## Coronin (crn), Neurospora crassa

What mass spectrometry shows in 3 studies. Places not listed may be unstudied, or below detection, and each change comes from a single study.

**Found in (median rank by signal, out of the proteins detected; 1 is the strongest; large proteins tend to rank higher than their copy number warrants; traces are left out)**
conidia — #320 of 3600 (1 study)
mycelium — #340 of 3600 (1 study)
cultured cells — #330 of 3200 (2 studies, 290 to 360)